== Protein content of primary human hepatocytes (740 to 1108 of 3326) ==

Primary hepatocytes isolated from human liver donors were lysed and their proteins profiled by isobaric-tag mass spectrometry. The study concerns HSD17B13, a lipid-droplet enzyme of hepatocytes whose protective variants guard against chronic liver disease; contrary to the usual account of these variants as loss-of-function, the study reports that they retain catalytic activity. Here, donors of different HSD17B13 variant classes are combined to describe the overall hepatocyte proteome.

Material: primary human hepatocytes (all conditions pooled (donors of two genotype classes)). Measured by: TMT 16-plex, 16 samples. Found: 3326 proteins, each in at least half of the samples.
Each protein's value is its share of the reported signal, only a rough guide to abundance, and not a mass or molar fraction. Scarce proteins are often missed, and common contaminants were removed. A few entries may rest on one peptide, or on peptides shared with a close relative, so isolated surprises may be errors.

MIA3 (Transport and Golgi organization protein 1 homolog): 0.021%; RPL15 (Large ribosomal subunit protein eL15): 0.021%; CYP2D6 (Cytochrome P450 2D6): 0.021%; CLIC1 (Chloride intracellular channel protein 1): 0.021%; RPL37A (Large ribosomal subunit protein eL43): 0.021%; BZW1 (eIF5-mimic protein 2): 0.021%; NQO2 (Ribosyldihydronicotinamide dehydrogenase [quinone]): 0.021%; RPL27 (Large ribosomal subunit protein eL27): 0.021%; NDUFA10 (NADH dehydrogenase [ubiquinone] 1 alpha subcomplex subunit 10, mitochondrial): 0.021%; ITGA1 (Integrin alpha-1): 0.021%; CPNE3 (Copine-3): 0.021%; IDH3A (Isocitrate dehydrogenase [NAD] subunit alpha, mitochondrial): 0.021%; NONO (Non-POU domain-containing octamer-binding protein): 0.021%.
PGM3 (Phosphoacetylglucosamine mutase): 0.021%; LMNB1 (Lamin-B1): 0.02%; PSMC2 (26S proteasome regulatory subunit 7): 0.02%; GARS1 (Glycine--tRNA ligase): 0.02%; COX5A (Cytochrome c oxidase subunit 5A, mitochondrial): 0.02%; GLUL (Glutamine synthetase): 0.02%; GNB2 (Guanine nucleotide-binding protein G(I)/G(S)/G(T) subunit beta-2): 0.02%; ABCC6 (ATP-binding cassette sub-family C member 6): 0.02%; RCN1 (Reticulocalbin-1): 0.02%; ACSF2 (Medium-chain acyl-CoA ligase ACSF2, mitochondrial): 0.02%; PXMP2 (Peroxisomal membrane protein 2): 0.02%; LAMP1 (Lysosome-associated membrane glycoprotein 1): 0.02%; MATR3 (Matrin-3): 0.02%.
TAT (Tyrosine aminotransferase): 0.02%; DNAJC3 (DnaJ homolog subfamily C member 3): 0.02%; SLC25A22 (Mitochondrial glutamate carrier 1): 0.02%; LDHD (Probable D-lactate dehydrogenase, mitochondrial): 0.02%; H2AC4 (Histone H2A type 1-B/E): 0.02%; MAT2A (S-adenosylmethionine synthase isoform type-2): 0.02%; LACTB (Serine beta-lactamase-like protein LACTB, mitochondrial): 0.02%; HNRNPD (Heterogeneous nuclear ribonucleoprotein D0): 0.02%; CLUH (Clustered mitochondria protein homolog): 0.02%; GSTZ1 (Maleylacetoacetate isomerase): 0.02%; PRODH2 (Hydroxyproline dehydrogenase): 0.02%; ILVBL (2-hydroxyacyl-CoA lyase 2): 0.02%; PFKL (ATP-dependent 6-phosphofructokinase, liver type): 0.02%.
TMED9 (Transmembrane emp24 domain-containing protein 9): 0.02%; PPIF (Peptidyl-prolyl cis-trans isomerase F, mitochondrial): 0.02%; PITRM1 (Presequence protease, mitochondrial): 0.019%; GNMT (Glycine N-methyltransferase): 0.019%; YWHAH (14-3-3 protein eta): 0.019%; UBE2L3 (Ubiquitin-conjugating enzyme E2 L3): 0.019%; HNRNPA1 (Heterogeneous nuclear ribonucleoprotein A1): 0.019%; PSMB2 (Proteasome subunit beta type-2): 0.019%; SPR (Sepiapterin reductase): 0.019%; PHYH (Phytanoyl-CoA dioxygenase, peroxisomal): 0.019%; ATIC (Bifunctional purine biosynthesis protein ATIC): 0.019%; RETSAT (All-trans-retinol 13,14-reductase): 0.019%; PSMC4 (26S proteasome regulatory subunit 6B): 0.019%.
TFG (Protein TFG): 0.019%; ASPDH (Aspartate dehydrogenase domain-containing protein): 0.019%; HNRNPR (Heterogeneous nuclear ribonucleoprotein R): 0.019%; ARF6 (ADP-ribosylation factor 6): 0.019%; HPGD (15-hydroxyprostaglandin dehydrogenase [NAD(+)]): 0.019%; C5 (Complement C5): 0.019%; PMPCA (Mitochondrial-processing peptidase subunit alpha): 0.019%; NDUFA2 (NADH dehydrogenase [ubiquinone] 1 alpha subcomplex subunit 2): 0.019%; ATL3 (Atlastin-3): 0.018%; ILF3 (Interleukin enhancer-binding factor 3): 0.018%; CTSZ (Cathepsin Z): 0.018%; RPL22 (Large ribosomal subunit protein eL22): 0.018%; UBE2N (Ubiquitin-conjugating enzyme E2 N): 0.018%.
PRPS1 (Ribose-phosphate pyrophosphokinase 1): 0.018%; PRKACA (cAMP-dependent protein kinase catalytic subunit alpha): 0.018%; UFM1 (Ubiquitin-fold modifier 1): 0.018%; BHMT2 (S-methylmethionine--homocysteine S-methyltransferase BHMT2): 0.018%; ACSM2A (Acyl-coenzyme A synthetase ACSM2A, mitochondrial): 0.018%; CYP51A1 (Lanosterol 14-alpha demethylase): 0.018%; PYGB (Glycogen phosphorylase, brain form): 0.018%; APOE (Apolipoprotein E): 0.018%; ANXA7 (Annexin A7): 0.018%; ST6GAL1 (Beta-galactoside alpha-2,6-sialyltransferase 1): 0.018%; NDUFA9 (NADH dehydrogenase [ubiquinone] 1 alpha subcomplex subunit 9, mitochondrial): 0.018%; ACSS2 (Acetyl-coenzyme A synthetase, cytoplasmic): 0.018%; GYS2 (Glycogen [starch] synthase, liver): 0.018%.
MCEE (Methylmalonyl-CoA epimerase, mitochondrial): 0.018%; SLC25A4 (ADP/ATP translocase 1): 0.018%; KYNU (Kynureninase): 0.017%; RTN4 (Reticulon-4): 0.017%; APOL2 (Apolipoprotein L2): 0.017%; GALM (Galactose mutarotase): 0.017%; RAB10 (Ras-related protein Rab-10): 0.017%; HP1BP3 (Heterochromatin protein 1-binding protein 3): 0.017%; ARF3 (ADP-ribosylation factor 3): 0.017%; AP1G1 (AP-1 complex subunit gamma-1): 0.017%; DDX39B (Spliceosome RNA helicase DDX39B): 0.017%; BPNT1 (3'(2'),5'-bisphosphate nucleotidase 1): 0.017%; NSF (Vesicle-fusing ATPase): 0.017%.
SBDS (Ribosome maturation protein SBDS): 0.017%; PDIA5 (Protein disulfide-isomerase A5): 0.017%; ECHDC1 (Ethylmalonyl-CoA decarboxylase): 0.017%; NDUFA8 (NADH dehydrogenase [ubiquinone] 1 alpha subcomplex subunit 8): 0.017%; PARP1 (Poly [ADP-ribose] polymerase 1): 0.017%; GNG12 (Guanine nucleotide-binding protein G(I)/G(S)/G(O) subunit gamma-12): 0.017%; LETM1 (Mitochondrial proton/calcium exchanger protein): 0.017%; ARPC4 (Actin-related protein 2/3 complex subunit 4): 0.017%; CYP8B1 (7-alpha-hydroxycholest-4-en-3-one 12-alpha-hydroxylase): 0.017%; RAB2A (Ras-related protein Rab-2A): 0.017%; RPS14 (Small ribosomal subunit protein uS11): 0.017%; UBE2V1 (Ubiquitin-conjugating enzyme E2 variant 1): 0.017%; TMED7 (Transmembrane emp24 domain-containing protein 7): 0.017%.
FAM120A (Constitutive coactivator of PPAR-gamma-like protein 1): 0.017%; NUCB2 (Nucleobindin-2): 0.017%; SACS (Sacsin): 0.016%; DNAJA2 (DnaJ homolog subfamily A member 2): 0.016%; NUDC (Nuclear migration protein nudC): 0.016%; PRKAR1A (cAMP-dependent protein kinase type I-alpha regulatory subunit): 0.016%; STAM (Signal transducing adapter molecule 1): 0.016%; RPL38 (Large ribosomal subunit protein eL38): 0.016%; ATP5MC3 (ATP synthase F(0) complex subunit C3, mitochondrial): 0.016%; UQCRH (Cytochrome b-c1 complex subunit 6, mitochondrial): 0.016%; SAR1A (Small COPII coat GTPase SAR1A): 0.016%; RAP1B (Ras-related protein Rap-1b): 0.016%; SERPINF2 (Alpha-2-antiplasmin): 0.016%.
ACTA2 (Actin, aortic smooth muscle): 0.016%; SNRNP70 (U1 small nuclear ribonucleoprotein 70 kDa): 0.016%; HACD3 (Very-long-chain (3R)-3-hydroxyacyl-CoA dehydratase 3): 0.016%; LGALS4 (Galectin-4): 0.016%; NAPA (Alpha-soluble NSF attachment protein): 0.016%; ALAD (Delta-aminolevulinic acid dehydratase): 0.016%; OCIAD1 (OCIA domain-containing protein 1): 0.016%; CTNNB1 (Catenin beta-1): 0.016%; EIF3L (Eukaryotic translation initiation factor 3 subunit L): 0.016%; DDB1 (DNA damage-binding protein 1): 0.016%; TRIM25 (E3 ubiquitin/ISG15 ligase TRIM25): 0.016%; ETHE1 (Persulfide dioxygenase ETHE1, mitochondrial): 0.016%; PURA (Transcriptional activator protein Pur-alpha): 0.016%.
STRAP (Serine-threonine kinase receptor-associated protein): 0.016%; CORO1B (Coronin-1B): 0.016%; RPS4Y1 (Small ribosomal subunit protein eS4, Y isoform 1): 0.016%; PGAM5 (Serine/threonine-protein phosphatase PGAM5, mitochondrial): 0.016%; MYH14 (Myosin-14): 0.016%; ACLY (ATP-citrate synthase): 0.016%; GRPEL1 (GrpE protein homolog 1, mitochondrial): 0.016%; CYC1 (Cytochrome c1, heme protein, mitochondrial): 0.016%; RPS12 (Small ribosomal subunit protein eS12): 0.016%; TUBA4A (Tubulin alpha-4A chain): 0.015%; ACP1 (Low molecular weight phosphotyrosine protein phosphatase): 0.015%; ADK (Adenosine kinase): 0.015%; ACOT13 (Acyl-coenzyme A thioesterase 13): 0.015%.
RBKS (Ribokinase): 0.015%; S100A9 (Protein S100-A9): 0.015%; RANBP1 (Ran-specific GTPase-activating protein): 0.015%; PDHB (Pyruvate dehydrogenase E1 component subunit beta, mitochondrial): 0.015%; SORBS2 (Sorbin and SH3 domain-containing protein 2): 0.015%; DDX3X (ATP-dependent RNA helicase DDX3X): 0.015%; GALT (Galactose-1-phosphate uridylyltransferase): 0.015%; CTSA (Lysosomal protective protein): 0.015%; ITIH3 (Inter-alpha-trypsin inhibitor heavy chain H3): 0.015%; TIMM13 (Mitochondrial import inner membrane translocase subunit Tim13): 0.015%; CLPP (ATP-dependent Clp protease proteolytic subunit, mitochondrial): 0.015%; AP2M1 (AP-2 complex subunit mu): 0.015%; VIL1 (Villin-1): 0.015%.
TNKS1BP1 (182 kDa tankyrase-1-binding protein): 0.015%; IMPDH2 (Inosine-5'-monophosphate dehydrogenase 2): 0.015%; TTR (Transthyretin): 0.015%; PGLS (6-phosphogluconolactonase): 0.015%; PSMB7 (Proteasome subunit beta type-7): 0.015%; MVP (Major vault protein): 0.015%; TIMM8A (Mitochondrial import inner membrane translocase subunit Tim8 A): 0.015%; SRPRA (Signal recognition particle receptor subunit alpha): 0.015%; KPNB1 (Importin subunit beta-1): 0.015%; SERPINB1 (Leukocyte elastase inhibitor): 0.015%; SEC63 (Translocation protein SEC63 homolog): 0.015%; CNPY2 (Protein canopy homolog 2): 0.015%; APCS (Serum amyloid P-component): 0.015%.
TPMT (Thiopurine S-methyltransferase): 0.015%; ATP5MG (ATP synthase F(0) complex subunit g, mitochondrial): 0.014%; RHOA (Transforming protein RhoA): 0.014%; ASGR2 (Asialoglycoprotein receptor 2): 0.014%; SEC24C (Protein transport protein Sec24C): 0.014%; PSMB8 (Proteasome subunit beta type-8): 0.014%; HPX (Hemopexin): 0.014%; RBP4 (Retinol-binding protein 4): 0.014%; SNRPA (U1 small nuclear ribonucleoprotein A): 0.014%; ASPH (Aspartyl/asparaginyl beta-hydroxylase): 0.014%; EIF3H (Eukaryotic translation initiation factor 3 subunit H): 0.014%; BSG (Basigin): 0.014%; PTGES3 (Prostaglandin E synthase 3): 0.014%.
ILF2 (Interleukin enhancer-binding factor 2): 0.014%; AIMP1 (Aminoacyl tRNA synthase complex-interacting multifunctional protein 1): 0.014%; CSE1L (Exportin-2): 0.014%; GNE (Bifunctional UDP-N-acetylglucosamine 2-epimerase/N-acetylmannosamine kinase): 0.014%; CYB5R1 (NADH-cytochrome b5 reductase 1): 0.014%; HMGCS1 (Hydroxymethylglutaryl-CoA synthase, cytoplasmic): 0.014%; SLC37A4 (Glucose-6-phosphate exchanger SLC37A4): 0.014%; NUDT5 (ADP-sugar pyrophosphatase): 0.014%; GHITM (Growth hormone-inducible transmembrane protein): 0.014%; PCYOX1 (Prenylcysteine oxidase 1): 0.014%; CGN (Cingulin): 0.014%; SRSF3 (Serine/arginine-rich splicing factor 3): 0.014%; HSD17B8 ((3R)-3-hydroxyacyl-CoA dehydrogenase): 0.014%.
GGH (Gamma-glutamyl hydrolase): 0.014%; FTH1 (Ferritin heavy chain): 0.014%; CORO1C (Coronin-1C): 0.014%; VWA8 (von Willebrand factor A domain-containing protein 8): 0.014%; SLC39A14 (Metal cation symporter ZIP14): 0.014%; NIT1 (Deaminated glutathione amidase): 0.014%; HEXB (Beta-hexosaminidase subunit beta): 0.014%; AADAT (Kynurenine/alpha-aminoadipate aminotransferase, mitochondrial): 0.013%; KARS1 (Lysine--tRNA ligase): 0.013%; GAA (Lysosomal alpha-glucosidase): 0.013%; SFPQ (Splicing factor, proline- and glutamine-rich): 0.013%; ACAD9 (Complex I assembly factor ACAD9, mitochondrial): 0.013%; ELAVL1 (ELAV-like protein 1): 0.013%.
PITPNB (Phosphatidylinositol transfer protein beta isoform): 0.013%; HMGB3 (High mobility group protein B3): 0.013%; NUCKS1 (Nuclear ubiquitous casein and cyclin-dependent kinase substrate 1): 0.013%; SLC25A15 (Mitochondrial ornithine transporter 1): 0.013%; NDUFV3 (NADH dehydrogenase [ubiquinone] flavoprotein 3, mitochondrial): 0.013%; PLPBP (Pyridoxal phosphate homeostasis protein): 0.013%; PSMC5 (26S proteasome regulatory subunit 8): 0.013%; MIA2 (Melanoma inhibitory activity protein 2): 0.013%; RPL30 (Large ribosomal subunit protein eL30): 0.013%; CLTB (Clathrin light chain B): 0.013%; MYH4 (Myosin-4): 0.013%; GCSH (Glycine cleavage system H protein, mitochondrial): 0.013%; NPEPPS (Puromycin-sensitive aminopeptidase): 0.013%.
ARPC3 (Actin-related protein 2/3 complex subunit 3): 0.013%; EIF4B (Eukaryotic translation initiation factor 4B): 0.013%; ALDH16A1 (Aldehyde dehydrogenase family 16 member A1): 0.013%; STT3B (Dolichyl-diphosphooligosaccharide--protein glycosyltransferase subunit STT3B): 0.013%; CAST (Calpastatin): 0.013%; GLYCTK (Glycerate kinase): 0.013%; SYNE2 (Nesprin-2): 0.013%; MYL12B (Myosin regulatory light chain 12B): 0.013%; MBL2 (Mannose-binding protein C): 0.013%; PDLIM2 (PDZ and LIM domain protein 2): 0.013%; FDXR (NADPH:adrenodoxin oxidoreductase, mitochondrial): 0.013%; EIF3CL (Eukaryotic translation initiation factor 3 subunit C-like protein): 0.013%; GK (Glycerol kinase): 0.013%.
SNRPD2 (Small nuclear ribonucleoprotein Sm D2): 0.013%; PNPO (Pyridoxine-5'-phosphate oxidase): 0.013%; DAD1 (Dolichyl-diphosphooligosaccharide--protein glycosyltransferase subunit DAD1): 0.013%; EPS8L2 (Epidermal growth factor receptor kinase substrate 8-like protein 2): 0.013%; GART (Trifunctional purine biosynthetic protein adenosine-3): 0.013%; SCARB2 (Lysosome membrane protein 2): 0.013%; PCTP (Phosphatidylcholine transfer protein): 0.013%; CNBP (CCHC-type zinc finger nucleic acid binding protein): 0.013%; PSMB1 (Proteasome subunit beta type-1): 0.013%; SSBP1 (Single-stranded DNA-binding protein, mitochondrial): 0.013%; GPX4 (Phospholipid hydroperoxide glutathione peroxidase GPX4): 0.013%; PSMB5 (Proteasome subunit beta type-5): 0.013%; SSR1 (Translocon-associated protein subunit alpha): 0.013%.
TMEM205 (Transmembrane protein 205): 0.013%; PSMA2 (Proteasome subunit alpha type-2): 0.013%; PEX19 (Peroxisomal biogenesis factor 19): 0.013%; DIAPH1 (Protein diaphanous homolog 1): 0.013%; SAMM50 (Sorting and assembly machinery component 50 homolog): 0.013%; SEC13 (Protein SEC13 homolog): 0.013%; PRPF19 (Pre-mRNA-processing factor 19): 0.013%; BTF3 (Transcription factor BTF3): 0.013%; SNTB1 (Beta-1-syntrophin): 0.013%; M6PR (Cation-dependent mannose-6-phosphate receptor): 0.013%; JUP (Junction plakoglobin): 0.013%; CFI (Complement factor I): 0.013%; ABCA6 (ATP-binding cassette sub-family A member 6): 0.013%.
SCLY (Selenocysteine lyase): 0.013%; PSMC3 (26S proteasome regulatory subunit 6A): 0.013%; ELOB (Elongin-B): 0.013%; OCIAD2 (OCIA domain-containing protein 2): 0.013%; PSMD8 (26S proteasome non-ATPase regulatory subunit 8): 0.012%; EIF3E (Eukaryotic translation initiation factor 3 subunit E): 0.012%; EIF3B (Eukaryotic translation initiation factor 3 subunit B): 0.012%; VDAC3 (Non-selective voltage-gated ion channel VDAC3): 0.012%; TAF15 (TATA-binding protein-associated factor 2N): 0.012%; AGT (Angiotensinogen): 0.012%; GFM1 (Elongation factor G, mitochondrial): 0.012%; EIF5 (Eukaryotic translation initiation factor 5): 0.012%; PSMB4 (Proteasome subunit beta type-4): 0.012%.
STAT1 (Signal transducer and activator of transcription 1-alpha/beta): 0.012%; KHSRP (Far upstream element-binding protein 2): 0.012%; NACA (Nascent polypeptide-associated complex subunit alpha, muscle-specific form): 0.012%; PTBP1 (Polypyrimidine tract-binding protein 1): 0.012%; NDUFA5 (NADH dehydrogenase [ubiquinone] 1 alpha subcomplex subunit 5): 0.012%; SAA2 (Serum amyloid A-2 protein): 0.012%; DPYD (Dihydropyrimidine dehydrogenase [NADP(+)]): 0.012%; MACROH2A1 (Core histone macro-H2A.1): 0.012%; SACM1L (Phosphatidylinositol-3-phosphatase SAC1): 0.012%; RTN3 (Reticulon-3): 0.012%; COX6C (Cytochrome c oxidase subunit 6C): 0.012%; DHTKD1 (2-oxoadipate dehydrogenase complex component E1): 0.012%; ATAD3A (ATPase family AAA domain-containing protein 3A): 0.012%.
FKBP2 (Peptidyl-prolyl cis-trans isomerase FKBP2): 0.012%; LRRC47 (Leucine-rich repeat-containing protein 47): 0.012%; USP5 (Ubiquitin carboxyl-terminal hydrolase 5): 0.012%; PON2 (Serum paraoxonase/arylesterase 2): 0.012%; DBNL (Drebrin-like protein): 0.012%; IARS1 (Isoleucine--tRNA ligase, cytoplasmic): 0.012%; AIMP2 (Aminoacyl tRNA synthase complex-interacting multifunctional protein 2): 0.012%; FIS1 (Mitochondrial fission 1 protein): 0.012%; GCN1 (Stalled ribosome sensor GCN1): 0.012%; RPL29 (Large ribosomal subunit protein eL29): 0.012%; CMAS (N-acylneuraminate cytidylyltransferase): 0.012%; MT1F (Metallothionein-1F): 0.012%; LYPLAL1 (Lysophospholipase-like protein 1): 0.012%.
GLO1 (Lactoylglutathione lyase): 0.012%; FMO4 (Dimethylaniline monooxygenase [N-oxide-forming] 4): 0.012%; PGRMC2 (Membrane-associated progesterone receptor component 2): 0.012%; FAM114A1 (Protein NOXP20): 0.012%; UBE2D3 (Ubiquitin-conjugating enzyme E2 D3): 0.012%; PRKAG1 (5'-AMP-activated protein kinase subunit gamma-1): 0.012%; MVD (Diphosphomevalonate decarboxylase): 0.012%; ABHD10 (Palmitoyl-protein thioesterase ABHD10, mitochondrial): 0.012%; CALU (Calumenin): 0.012%; CNP (2',3'-cyclic-nucleotide 3'-phosphodiesterase): 0.012%; DAO (D-amino-acid oxidase): 0.012%; AK1 (Adenylate kinase isoenzyme 1): 0.012%; SPCS3 (Signal peptidase complex subunit 3): 0.012%.
PKP2 (Plakophilin-2): 0.012%; ERAP1 (Endoplasmic reticulum aminopeptidase 1): 0.012%; CSTB (Cystatin-B): 0.012%; MAT2B (Methionine adenosyltransferase 2 subunit beta): 0.011%; DUSP3 (Dual specificity protein phosphatase 3): 0.011%; MYO18A (Unconventional myosin-XVIIIa): 0.011%; OSBP (Oxysterol-binding protein 1): 0.011%; ARF4 (ADP-ribosylation factor 4): 0.011%; DHRS7 (Dehydrogenase/reductase SDR family member 7): 0.011%; SEC62 (Translocation protein SEC62): 0.011%; PPL (Periplakin): 0.011%; C1S (Complement C1s subcomponent): 0.011%; MMAB (Corrinoid adenosyltransferase MMAB): 0.011%.
XYLB (Xylulose kinase): 0.011%; SLC25A6 (ADP/ATP translocase 3): 0.011%; MESD (LRP chaperone MESD): 0.011%; RTCB (RNA-splicing ligase RtcB homolog): 0.011%; SRP68 (Signal recognition particle subunit SRP68): 0.011%; ISOC2 (Isochorismatase domain-containing protein 2): 0.011%; HINT2 (Adenosine 5'-monophosphoramidase HINT2): 0.011%; TSTD1 (Thiosulfate:glutathione sulfurtransferase): 0.011%; NDRG2 (Protein NDRG2): 0.011%; GNAI2 (Guanine nucleotide-binding protein G(i) subunit alpha-2): 0.011%; PTGR2 (Prostaglandin reductase 2): 0.011%; DNAJB1 (DnaJ homolog subfamily B member 1): 0.011%; TFAM (Transcription factor A, mitochondrial): 0.011%.
APOC2 (Apolipoprotein C-II): 0.011%; SAT2 (Thialysine N-epsilon-acetyltransferase): 0.011%; SUB1 (Activated RNA polymerase II transcriptional coactivator p15): 0.011%; IDI1 (Isopentenyl-diphosphate Delta-isomerase 1): 0.011%; SLC2A2 (Solute carrier family 2, facilitated glucose transporter member 2): 0.011%; EIF1AX (Eukaryotic translation initiation factor 1A, X-chromosomal): 0.011%; CCS (Copper chaperone for superoxide dismutase): 0.011%; CTSL (Procathepsin L): 0.011%; FDX1 (Adrenodoxin, mitochondrial): 0.011%; FLOT2 (Flotillin-2): 0.011%; NDUFV1 (NADH dehydrogenase [ubiquinone] flavoprotein 1, mitochondrial): 0.011%; CFH (Complement factor H): 0.011%; FERMT2 (Fermitin family homolog 2): 0.011%.
TECR (Very-long-chain enoyl-CoA reductase): 0.011%; ABCE1 (ATP-binding cassette sub-family E member 1): 0.011%; MPC1 (Mitochondrial pyruvate carrier 1): 0.011%; HAO2 (2-Hydroxyacid oxidase 2): 0.011%; SCFD1 (Sec1 family domain-containing protein 1): 0.011%; SGPL1 (Sphingosine-1-phosphate lyase 1): 0.011%; ITIH1 (Inter-alpha-trypsin inhibitor heavy chain H1): 0.011%; SRP14 (Signal recognition particle 14 kDa protein): 0.011%; NDUFS3 (NADH dehydrogenase [ubiquinone] iron-sulfur protein 3, mitochondrial): 0.011%; OPA1 (Dynamin-like GTPase OPA1, mitochondrial): 0.011%; CRYM (Ketimine reductase mu-crystallin): 0.01%; RPS23 (Small ribosomal subunit protein uS12): 0.01%; MRPL12 (Large ribosomal subunit protein bL12m): 0.01%.
PRPF8 (Pre-mRNA-processing-splicing factor 8): 0.01%; MVK (Mevalonate kinase): 0.01%; GPHN (Gephyrin): 0.01%; SRSF4 (Serine/arginine-rich splicing factor 4): 0.01%; LRG1 (Leucine-rich alpha-2-glycoprotein): 0.01%.